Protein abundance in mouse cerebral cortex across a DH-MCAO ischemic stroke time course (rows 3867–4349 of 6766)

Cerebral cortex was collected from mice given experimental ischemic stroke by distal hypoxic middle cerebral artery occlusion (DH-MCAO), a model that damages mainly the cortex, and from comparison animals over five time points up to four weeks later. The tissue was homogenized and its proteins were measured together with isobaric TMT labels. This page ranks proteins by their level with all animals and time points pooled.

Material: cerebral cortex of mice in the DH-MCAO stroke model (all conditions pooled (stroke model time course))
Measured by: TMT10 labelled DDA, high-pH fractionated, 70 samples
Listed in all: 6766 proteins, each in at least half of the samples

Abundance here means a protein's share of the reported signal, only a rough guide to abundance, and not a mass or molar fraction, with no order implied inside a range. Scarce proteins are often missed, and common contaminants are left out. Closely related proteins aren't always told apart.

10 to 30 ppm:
gene	protein name
A2m	Alpha-2-macroglobulin-P
Aatk	Serine/threonine-protein kinase LMTK1
Abca9	ATP-binding cassette sub-family A member 9
Acsl5	Long-chain-fatty-acid--CoA ligase 5
Actbl2	Beta-actin-like protein 2
Adarb1	Double-stranded RNA-specific editase 1
Adcy5	Adenylate cyclase type 5
Agpat1	1-acyl-sn-glycerol-3-phosphate acyltransferase alpha
Agpat4	1-acyl-sn-glycerol-3-phosphate acyltransferase delta
Ajm1	Apical junction component 1 homolog
Akap10	A-kinase anchor protein 10, mitochondrial
Akap7	A-kinase anchor protein 7 isoform alpha
Aktip	AKT-interacting protein
Aldh1l2	Mitochondrial 10-formyltetrahydrofolate dehydrogenase
Als2	Alsin
Angel2	Protein angel homolog 2
Apoa2	Apolipoprotein A-II
Arb2a	Cotranscriptional regulator ARB2A
Arhgef38	Rho guanine nucleotide exchange factor 38
Arih2	E3 ubiquitin-protein ligase ARIH2
Arl15	ADP-ribosylation factor-like protein 15
Armcx3	Armadillo repeat-containing X-linked protein 3
Arnt2	Aryl hydrocarbon receptor nuclear translocator 2
Arrb2	Beta-arrestin-2
Asphd2	Aspartate beta-hydroxylase domain-containing protein 2
Atl3	Atlastin-3
Atp13a1	Endoplasmic reticulum transmembrane helix translocase
Atrn	Attractin
Atrx	Transcriptional regulator ATRX
Atxn1	Ataxin-1
Azgp1	Zinc-alpha-2-glycoprotein
B3glct	Beta-1,3-glucosyltransferase
Bax	Apoptosis regulator BAX
Bbln	Bublin coiled-coil protein
Bcap29	B-cell receptor-associated protein 29
Bcar1	Breast cancer anti-estrogen resistance protein 1
Bicd2	Protein bicaudal D homolog 2
Bmpr2	Bone morphogenetic protein receptor type-2
C1qtnf4	Complement C1q tumor necrosis factor-related protein 4
C2cd4c	C2 calcium-dependent domain-containing protein 4C
C2cd5	C2 domain-containing protein 5
C8g	Complement component C8 gamma chain
Ca3	Carbonic anhydrase 3
Caap1	Caspase activity and apoptosis inhibitor 1
Cabp1	Calcium-binding protein 1
Cacna1e	Voltage-dependent R-type calcium channel subunit alpha-1E
Cacng8	Voltage-dependent calcium channel gamma-8 subunit
Capn7	Calpain-7
Carmil1	F-actin-uncapping protein LRRC16A
Cavin1	Caveolae-associated protein 1
Ccdc12	Coiled-coil domain-containing protein 12
Ccdc136	Coiled-coil domain-containing protein 136
Ccdc186	Coiled-coil domain-containing protein 186
Ccdc85c	Coiled-coil domain-containing protein 85C
Cd180	CD180 antigen
Cd5l	CD5 antigen-like
Cda	Cytidine deaminase
Cdc26	Anaphase-promoting complex subunit CDC26
Cdh10	Cadherin-10
Cdh11	Cadherin-11
Cdk9	Cyclin-dependent kinase 9
Cdkn2aip	CDKN2A-interacting protein
Cep131	Centrosomal protein of 131 kDa
Cfap20	Cilia- and flagella-associated protein 20
Chmp1b2	Charged multivesicular body protein 1B2
Chn2	Beta-chimaerin
Churc1	Protein Churchill
Ciao1	Probable cytosolic iron-sulfur protein assembly protein CIAO1
Clcn4	H(+)/Cl(-) exchange transporter 4
Clcn6	H(+)/Cl(-) exchange transporter 6
Clec2l	C-type lectin domain family 2 member L
Clptm1	Putative lipid scramblase CLPTM1
Clvs2	Clavesin-2
Cmc1	COX assembly mitochondrial protein homolog
Cmc2	COX assembly mitochondrial protein 2 homolog
Cnn2	Calponin-2
Cnot2	CCR4-NOT transcription complex subunit 2
Cnpy4	Protein canopy homolog 4
Coa3	Cytochrome c oxidase assembly factor 3 homolog, mitochondrial
Col11a1	Collagen alpha-1(XI) chain
Commd1	COMM domain-containing protein 1
Commd10	COMM domain-containing protein 10
Commd2	COMM domain-containing protein 2
Commd8	COMM domain-containing protein 8
Comtd1	Catechol O-methyltransferase domain-containing protein 1
Coro6	Coronin-6
Cox19	Cytochrome c oxidase assembly protein COX19
Cox7b	Cytochrome c oxidase subunit 7B, mitochondrial
Cpeb2	Cytoplasmic polyadenylation element-binding protein 2
Cpn2	Carboxypeptidase N subunit 2
Cpt1a	Carnitine O-palmitoyltransferase 1, liver isoform
Crabp2	Cellular retinoic acid-binding protein 2
Crlf3	Cytokine receptor-like factor 3
Crppa	D-ribitol-5-phosphate cytidylyltransferase
Cstf2t	Cleavage stimulation factor subunit 2 tau variant
Ctif	CBP80/20-dependent translation initiation factor
Ctnnbip1	Beta-catenin-interacting protein 1
Cwc15	Spliceosome-associated protein CWC15 homolog
Cwc27	Spliceosome-associated protein CWC27 homolog
Cygb	Cytoglobin
Cyhr1	Cysteine and histidine-rich protein 1
Dagla	Diacylglycerol lipase-alpha
Dcaf5	DDB1- and CUL4-associated factor 5
Dhrs7	Dehydrogenase/reductase SDR family member 7
Dido1	Death-inducer obliterator 1
Dmxl1	DmX-like protein 1
Dohh	Deoxyhypusine hydroxylase
Dpf2	Zinc finger protein ubi-d4
Dph1	2-(3-amino-3-carboxypropyl)histidine synthase subunit 1
Dph2	2-(3-amino-3-carboxypropyl)histidine synthase subunit 2
Dpm1	Dolichol-phosphate mannosyltransferase subunit 1
Dtx3	Probable E3 ubiquitin-protein ligase DTX3
Dusp28	Dual specificity phosphatase 28
Ecsit	Evolutionarily conserved signaling intermediate in Toll pathway, mitochondrial
Efnb2	Ephrin-B2
Egf	Pro-epidermal growth factor
Egln1	Egl nine homolog 1
Eif2b4	Translation initiation factor eIF2B subunit delta
Elac1	Zinc phosphodiesterase ELAC protein 1
Elp5	Elongator complex protein 5
Elp6	Elongator complex protein 6
Engase	Cytosolic endo-beta-N-acetylglucosaminidase
Entpd2	Ectonucleoside triphosphate diphosphohydrolase 2
Epha7	Ephrin type-A receptor 7
Eps8l2	Epidermal growth factor receptor kinase substrate 8-like protein 2
Esyt2	Extended synaptotagmin-2
Exosc5	Exosome complex component RRP46
Exosc6	Exosome complex component MTR3
Exosc8	Exosome complex component RRP43
F12	Coagulation factor XII
Fam117b	Protein FAM117B
Fam171a2	Protein FAM171A2
Fam185a	Protein FAM185A
Fam50a	Protein FAM50A
Fbl	rRNA 2'-O-methyltransferase fibrillarin
Fbxl15	F-box/LRR-repeat protein 15
Fbxo6	F-box only protein 6
Fcer1g	High affinity immunoglobulin epsilon receptor subunit gamma
Fhip1b	FHF complex subunit HOOK-interacting protein 1B
Fhip2a	FHF complex subunit HOOK interacting protein 2A
Fip1l1	Pre-mRNA 3'-end-processing factor FIP1
Fkbp7	Peptidyl-prolyl cis-trans isomerase FKBP7
Fkbp9	Peptidyl-prolyl cis-trans isomerase FKBP9
Foxk2	Forkhead box protein K2
Fundc2	FUN14 domain-containing protein 2
Fxyd7	FXYD domain-containing ion transport regulator 7
Fyb1	FYN-binding protein 1
Fyttd1	UAP56-interacting factor
Gab1	GRB2-associated-binding protein 1
Gbp2	Guanylate-binding protein 2
Gemin5	Gem-associated protein 5
Ggact	Gamma-glutamylaminecyclotransferase
Ggnbp1	Gametogenetin-binding protein 1
Gigyf1	GRB10-interacting GYF protein 1
Gnal	Guanine nucleotide-binding protein G(olf) subunit alpha
Gng10	Guanine nucleotide-binding protein G(I)/G(S)/G(O) subunit gamma-10
Gng4	Guanine nucleotide-binding protein G(I)/G(S)/G(O) subunit gamma-4
Golga1	Golgin subfamily A member 1
Gpc5	Glypican-5
Gprasp2	G-protein coupled receptor-associated sorting protein 2
Grin2a	Glutamate receptor ionotropic, NMDA 2A
Grk3	G protein-coupled receptor kinase 3
Grm1	Metabotropic glutamate receptor 1
Gsdme	Gasdermin-E
H1-4	Histone H1.4
H2ac12/Hist1h2af/H2ac25/…	Histone H2A type 1-H
Hace1	E3 ubiquitin-protein ligase HACE1
Hccs	Holocytochrome c-type synthase
Hdac5	Histone deacetylase 5
Heatr6	HEAT repeat-containing protein 6
Hecw1	E3 ubiquitin-protein ligase HECW1
Hk2	Hexokinase-2
Hopx	Homeodomain-only protein
Hspa12b	Heat shock 70 kDa protein 12B
Hspa14	Heat shock 70 kDa protein 14
Hspg2	Basement membrane-specific heparan sulfate proteoglycan core protein
Hykk	Hydroxylysine kinase
Ifi204	Interferon-activable protein 204
Iglon5	IgLON family member 5
Ints2	Integrator complex subunit 2
Ints3	Integrator complex subunit 3
Ip6k1	Inositol hexakisphosphate kinase 1
Ireb2	Iron-responsive element-binding protein 2
Irf2bp2	Interferon regulatory factor 2-binding protein 2
Isg15	Ubiquitin-like protein ISG15
Itch	E3 ubiquitin-protein ligase Itchy
Itfg2	KICSTOR complex protein ITFG2
Ivns1abp	Influenza virus NS1A-binding protein homolog
Iws1	Protein IWS1 homolog
Jam3	Junctional adhesion molecule C
Jph1	Junctophilin-1
Kcnip4	Kv channel-interacting protein 4
Kctd10	BTB/POZ domain-containing adapter for CUL3-mediated RhoA degradation protein 3
Khk	Ketohexokinase
Lamtor1	Ragulator complex protein LAMTOR1
Lamtor3	Ragulator complex protein LAMTOR3
Larp6	La-related protein 6
Lbh	Protein LBH
Lcn2	Neutrophil gelatinase-associated lipocalin
Ldb1	LIM domain-binding protein 1
Leo1	RNA polymerase-associated protein LEO1
Lgi2	Leucine-rich repeat LGI family member 2
Limk1	LIM domain kinase 1
Lpcat4	Lysophospholipid acyltransferase LPCAT4
Lpgat1	Acyl-CoA:lysophosphatidylglycerol acyltransferase 1
Lpp	Lipoma-preferred partner homolog
Lrrc20	Leucine-rich repeat-containing protein 20
Lsp1	Lymphocyte-specific protein 1
Lynx1	Ly-6/neurotoxin-like protein 1
Lyrm7	Complex III assembly factor LYRM7
Lzts1	Leucine zipper putative tumor suppressor 1
Macroh2a2	Core histone macro-H2A.2
Magee1	Melanoma-associated antigen E1
Man2b2	Epididymis-specific alpha-mannosidase
Map3k7	Mitogen-activated protein kinase kinase kinase 7
Mapk11	Mitogen-activated protein kinase 11
Mapk14	Mitogen-activated protein kinase 14
Mark4	MAP/microtubule affinity-regulating kinase 4
Matk	Megakaryocyte-associated tyrosine-protein kinase
Matn4	Matrilin-4
Mb21d2	Nucleotidyltransferase MB21D2
Mblac2	Acyl-coenzyme A thioesterase MBLAC2
Mcf2l	Guanine nucleotide exchange factor DBS
Mepce	7SK snRNA methylphosphate capping enzyme
Mib1	E3 ubiquitin-protein ligase MIB1
Mical1	[F-actin]-monooxygenase MICAL1
Mindy2	Ubiquitin carboxyl-terminal hydrolase MINDY-2
Mlc1	Membrane protein MLC1
Mlip	Muscular LMNA-interacting protein
Mocs2	Molybdopterin synthase sulfur carrier subunit
Mrpl10	Large ribosomal subunit protein uL10m
Mrpl14	Large ribosomal subunit protein uL14m
Mrpl17	Large ribosomal subunit protein bL17m
Mrpl18	Large ribosomal subunit protein uL18m
Mrps10	Small ribosomal subunit protein uS10m
Mrps18b	Small ribosomal subunit protein mS40
Mrps25	Small ribosomal subunit protein mS25
Mrps5	Small ribosomal subunit protein uS5m
Mrps7	Small ribosomal subunit protein uS7m
Mterf2	Transcription termination factor 2, mitochondrial
Mtmr3	Phosphatidylinositol-3,5-bisphosphate 3-phosphatase MTMR3
Mtss2	Protein MTSS 2
Mvb12b	Multivesicular body subunit 12B
Myadm	Myeloid-associated differentiation marker
Mycbp2	E3 ubiquitin-protein ligase MYCBP2
Naa20	N-alpha-acetyltransferase 20
Nars2	Asparaginyl-tRNA synthetase
Ncf2	Neutrophil cytosol factor 2
Ncln	BOS complex subunit NCLN
Ncor1	Nuclear receptor corepressor 1
Nectin1	Nectin-1
Nek9	Serine/threonine-protein kinase Nek9
Nfix	Nuclear factor 1 X-type
Nherf2	Na(+)/H(+) exchange regulatory cofactor NHE-RF2
Nicol1	NELL2-interacting cell ontogeny regulator 1
Nlrx1	NLR family member X1
Nop16	Nucleolar protein 16
Nop56	Nucleolar protein 56
Nr3c1	Glucocorticoid receptor
Nras	GTPase NRas
Nsrp1	Nuclear speckle splicing regulatory protein 1
Ntaq1	Protein N-terminal glutamine amidohydrolase
Ntmt1	N-terminal Xaa-Pro-Lys N-methyltransferase 1
Ntng2	Netrin-G2
Nudt12	NAD-capped RNA hydrolase NUDT12
Nudt14	Uridine diphosphate glucose pyrophosphatase NUDT14
Nudt16l1	Tudor-interacting repair regulator protein
Nup160	Nuclear pore complex protein Nup160
Nup58	Nucleoporin p58/p45
Nxf1	Nuclear RNA export factor 1
Nxn	Nucleoredoxin
Opalin	Opalin
Orm2	Alpha-1-acid glycoprotein 2
Otub2	Ubiquitin thioesterase OTUB2
P33monox	Putative monooxygenase p33MONOX
Pak1ip1	p21-activated protein kinase-interacting protein 1
Parg	Poly(ADP-ribose) glycohydrolase
Parva	Alpha-parvin
Pcif1	mRNA (2'-O-methyladenosine-N(6)-)-methyltransferase
Pcyt1a	Choline-phosphate cytidylyltransferase A
Pdcl	Phosducin-like protein
Pgap1	GPI inositol-deacylase
Pgm5	Phosphoglucomutase-like protein 5
Phaf1	Phagosome assembly factor 1
Pik3ca	Phosphatidylinositol 4,5-bisphosphate 3-kinase catalytic subunit alpha isoform
Pik3cb	Phosphatidylinositol 4,5-bisphosphate 3-kinase catalytic subunit beta isoform
Pikfyve	1-phosphatidylinositol 3-phosphate 5-kinase
Pip4p1	Type 1 phosphatidylinositol 4,5-bisphosphate 4-phosphatase
Pitpnm3	Membrane-associated phosphatidylinositol transfer protein 3
Pkp4	Plakophilin-4
Plch1	1-phosphatidylinositol 4,5-bisphosphate phosphodiesterase eta-1
Plekha1	Pleckstrin homology domain-containing family A member 1
Plgrkt	Plasminogen receptor (KT)
Plin2	Perilipin-2
Plin4	Perilipin-4
Plxnd1	Plexin-D1
Polr1a	DNA-directed RNA polymerase I subunit RPA1
Polr2i	DNA-directed RNA polymerase II subunit RPB9
Polr2l	DNA-directed RNA polymerases I, II, and III subunit RPABC5
Ppcdc	Phosphopantothenoylcysteine decarboxylase
Ppcs	Phosphopantothenate--cysteine ligase
Ppie	Peptidyl-prolyl cis-trans isomerase E
Ppm1k	Protein phosphatase Mn(2+)-dependent 1K
Ppp1r14c	Protein phosphatase 1 regulatory subunit 14C
Ppp6r1	Serine/threonine-protein phosphatase 6 regulatory subunit 1
Prkag1	5'-AMP-activated protein kinase subunit gamma-1
Prkag2	5'-AMP-activated protein kinase subunit gamma-2
Prmt3	Protein arginine N-methyltransferase 3
Prpf38b	Pre-mRNA-splicing factor 38B
Prrt1	Proline-rich transmembrane protein 1
Prune2	Protein prune homolog 2
Psmb9	Proteasome subunit beta type-9
Psmd10	26S proteasome non-ATPase regulatory subunit 10
Psmg2	Proteasome assembly chaperone 2
Ptbp3	Polypyrimidine tract-binding protein 3
Ptgr1	Prostaglandin reductase 1
Ptpn1	Tyrosine-protein phosphatase non-receptor type 1
Ptprg	Receptor-type tyrosine-protein phosphatase gamma
Pwp1	Periodic tryptophan protein 1 homolog
Q8VE95	UPF0598 protein C8orf82 homolog
Q9CYI0	Protein Njmu-R1
Q9D7E4	UPF0449 protein C19orf25 homolog
Rab11fip2	Rab11 family-interacting protein 2
Rab33a	Ras-related protein Rab-33A
Rabgap1l	Rab GTPase-activating protein 1-like
Ralyl	RNA-binding Raly-like protein
Ranbp10	Ran-binding protein 10
Rb1cc1	RB1-inducible coiled-coil protein 1
Rbck1	RanBP-type and C3HC4-type zinc finger-containing protein 1
Rbm10	RNA-binding protein 10
Rbm42	RNA-binding protein 42
Rbmx	RNA-binding motif protein, X chromosome
Rbp4	Retinol-binding protein 4
Rcan2	Calcipressin-2
Rcor1	REST corepressor 1
Rel	Proto-oncogene c-Rel
Rela	Transcription factor p65
Rfesd	Rieske domain-containing protein
Rftn2	Raftlin-2
Rgs12	Regulator of G-protein signaling 12
Rgs17	Regulator of G-protein signaling 17
Rgs20	Regulator of G-protein signaling 20
Rgs7bp	Regulator of G-protein signaling 7-binding protein
Ripor1	Rho family-interacting cell polarization regulator 1
Rit2	GTP-binding protein Rit2
Rlig1	RNA ligase 1
Rmnd5a	E3 ubiquitin-protein ligase RMND5A
Rnf141	RING finger protein 141
Rnf181	E3 ubiquitin-protein ligase RNF181
Rnf25	E3 ubiquitin-protein ligase RNF25
Rpa2	Replication protein A 32 kDa subunit
Rpe	Ribulose-phosphate 3-epimerase
Rps6kc1	Ribosomal protein S6 kinase delta-1
Rufy1	RUN and FYVE domain-containing protein 1
S100a4	Protein S100-A4
Sar1a	Small COPII coat GTPase SAR1A
Sarm1	NAD(+) hydrolase SARM1
Sash1	SAM and SH3 domain-containing protein 1
Satb2	DNA-binding protein SATB2
Sbno1	Protein strawberry notch homolog 1
Scn4b	Sodium channel regulatory subunit beta-4
Sdf2	Stromal cell-derived factor 2
Sec63	Translocation protein SEC63 homolog
Selenow	Selenoprotein W
Sema4a	Semaphorin-4A
Sema4d	Semaphorin-4D
Serpind1	Heparin cofactor 2
Sez6	Seizure protein 6
Sf3b5	Splicing factor 3B subunit 5
Sfrp4	Secreted frizzled-related sequence protein 4
Sh2d5	SH2 domain-containing protein 5
Siae	Sialate O-acetylesterase
Sin3a	Paired amphipathic helix protein Sin3a
Skap2	Src kinase-associated phosphoprotein 2
Slc12a6	Solute carrier family 12 member 6
Slc12a9	Solute carrier family 12 member 9
Slc16a1	Monocarboxylate transporter 1
Slc22a23	Solute carrier family 22 member 23
Slc25a46	Mitochondrial outer membrane protein SLC25A46
Slc25a51	Mitochondrial nicotinamide adenine dinucleotide transporter SLC25A51
Slc38a3	Sodium-coupled neutral amino acid transporter 3
Slc39a7	Zinc transporter SLC39A7
Slc4a1	Band 3 anion transport protein
Slc9a1	Sodium/hydrogen exchanger 1
Slitrk1	SLIT and NTRK-like protein 1
Smg9	Nonsense-mediated mRNA decay factor SMG9
Smndc1	Survival of motor neuron-related-splicing factor 30
Smpdl3a	Cyclic GMP-AMP phosphodiesterase SMPDL3A
Snx17	Sorting nexin-17
Snx9	Sorting nexin-9
Sod3	Extracellular superoxide dismutase [Cu-Zn]
Sorcs1	VPS10 domain-containing receptor SorCS1
Sorcs3	VPS10 domain-containing receptor SorCS3
Sos1	Son of sevenless homolog 1
Sparc	SPARC
Spast	Spastin
Spg7	Mitochondrial inner membrane m-AAA protease component paraplegin
Sphk2	Sphingosine kinase 2
Sphkap	A-kinase anchor protein SPHKAP
Spire1	Protein spire homolog 1
Spp1	Osteopontin
Ss18l1	Calcium-responsive transactivator
Sst	Somatostatin
Stat5b	Signal transducer and activator of transcription 5B
Stau2	Double-stranded RNA-binding protein Staufen homolog 2
Stim1	Stromal interaction molecule 1
Stk25	Serine/threonine-protein kinase 25
Stx16	Syntaxin-16
Stx17	Syntaxin-17
Supv3l1	ATP-dependent RNA helicase SUPV3L1, mitochondrial
Synm	Synemin
Szrd1	SUZ RNA-binding domain-containing
Tab1	TGF-beta-activated kinase 1 and MAP3K7-binding protein 1
Tamm41	Phosphatidate cytidylyltransferase, mitochondrial
Tbc1d10a	TBC1 domain family member 10A
Tbc1d22a	TBC1 domain family member 22A
Tbc1d5	TBC1 domain family member 5
Tbck	TBC domain-containing protein kinase-like protein
Tbl2	Transducin beta-like protein 2
Tceal3	Transcription elongation factor A protein-like 3
Tcp11l1	T-complex protein 11-like protein 1
Tdrkh	Tudor and KH domain-containing protein
Tesc	Calcineurin B homologous protein 3
Tgfb1i1	Transforming growth factor beta-1-induced transcript 1 protein
Tgfbi	Transforming growth factor-beta-induced protein ig-h3
Tgfbrap1	Transforming growth factor-beta receptor-associated protein 1
Tiam1	Rho guanine nucleotide exchange factor TIAM1
Tiam2	Rho guanine nucleotide exchange factor TIAM2
Tm9sf4	Transmembrane 9 superfamily member 4
Tmed4	Transmembrane emp24 domain-containing protein 4
Tmem106b	Transmembrane protein 106B
Tmem214	Transmembrane protein 214
Tmem9b	Transmembrane protein 9B
Tmx1	Thioredoxin-related transmembrane protein 1
Tomm22	Mitochondrial import receptor subunit TOM22 homolog
Tpm2	Tropomyosin beta chain
Trmu	Mitochondrial tRNA-specific 2-thiouridylase 1
Trp53i11	Tumor protein p53-inducible protein 11
Trpv2	Transient receptor potential cation channel subfamily V member 2
Tsc1	Hamartin
Tsc2	Tuberin
Tspyl4	Testis-specific Y-encoded-like protein 4
Ttc39b	Tetratricopeptide repeat protein 39B
Tub	Tubby protein
Tubb6	Tubulin beta-6 chain
Tubgcp2	Gamma-tubulin complex component 2
Tubgcp3	Gamma-tubulin complex component 3
Tusc2	Tumor suppressor candidate 2
Txnl4a	Thioredoxin-like protein 4A
Ubac1	Ubiquitin-associated domain-containing protein 1
Ube2d2	Ubiquitin-conjugating enzyme E2 D2
Ube2e2/Ube2e3	Ubiquitin-conjugating enzyme E2 E2
Ube2q1	Ubiquitin-conjugating enzyme E2 Q1
Ubr2	E3 ubiquitin-protein ligase UBR2
Ubr3	E3 ubiquitin-protein ligase UBR3
Ubtf	Nucleolar transcription factor 1
Uevld	Ubiquitin-conjugating enzyme E2 variant 3
Ufl1	E3 UFM1-protein ligase 1
Uprt	Uracil phosphoribosyltransferase homolog
Usp13	Ubiquitin carboxyl-terminal hydrolase 13
Vamp4	Vesicle-associated membrane protein 4
Vars2	Valine--tRNA ligase, mitochondrial
Vav1	Proto-oncogene vav
Vps26c	Vacuolar protein sorting-associated protein 26C
Vps35l	VPS35 endosomal protein-sorting factor-like
Vstm2a	V-set and transmembrane domain-containing protein 2A
Wbp4	WW domain-binding protein 4
Wdr18	WD repeat-containing protein 18
Wdr6	tRNA (34-2'-O)-methyltransferase regulator WDR6
Wdr70	WD repeat-containing protein 70
Wdsub1	WD repeat, SAM and U-box domain-containing protein 1
Xrn1	5'-3' exoribonuclease 1
Yod1	Ubiquitin thioesterase OTU1
Ythdf1	YTH domain-containing family protein 1
Zc3h11a	Zinc finger CCCH domain-containing protein 11A
Zc3h14	Zinc finger CCCH domain-containing protein 14
Zcchc8	Zinc finger CCHC domain-containing protein 8
Zdhhc5	Palmitoyltransferase ZDHHC5
Zfand2b	AN1-type zinc finger protein 2B
Zfand5	AN1-type zinc finger protein 5
Zfp91	E3 ubiquitin-protein ligase ZFP91
Znf428	Zinc finger protein 428
Zpr1	Zinc finger protein ZPR1